Caenorhabditis elegans dpf-4, Peptidase S9 prolyl oligopeptidase catalytic domain-containing protein

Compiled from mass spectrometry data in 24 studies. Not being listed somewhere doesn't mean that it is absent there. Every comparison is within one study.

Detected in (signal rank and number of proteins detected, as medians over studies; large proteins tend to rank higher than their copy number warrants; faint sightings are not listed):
• young adult; no. 620 of 4900 (3 studies, 450 to 2000)
• whole animal; no. 870 of 4700 (4 studies, 660 to 1500)
• dauer larva; no. 740 of 3100 (1 study)
• larva; no. 840 of 3300 (1 study)
• embryo; no. 680 of 1900 (1 study)
• whole body; no. 1200 of 4900 (6 studies, 510 to 1700)
• whole organism; no. 1100 of 4100 (6 studies, 760 to 1400)
• intestine; no. 1000 of 2100 (1 study)
• adult worm; no. 1100 of 2100 (1 study)
• gonad; no. 1400 of 2500 (1 study)

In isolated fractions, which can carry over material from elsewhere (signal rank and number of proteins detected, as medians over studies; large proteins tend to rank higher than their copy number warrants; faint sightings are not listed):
• whole-animal lysate, soluble fraction; no. 690 of 4000 (1 study)

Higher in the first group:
• insoluble fraction of lysate from non-synchronized hsp-17 deletion Caenorhabditis elegans heated at 37 °C | added Sip1 vs no added chaperone | 4.6× (n=4)

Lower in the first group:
• insoluble fraction of lysate from non-synchronized hsp-17 deletion Caenorhabditis elegans heated at 37 °C | added Hsp16.2 vs no added chaperone | 4.1× (n=4)

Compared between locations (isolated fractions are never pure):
• Caenorhabditis elegans | gonad vs intestine, tissue pooled from five worms | 5.8× higher (n=4)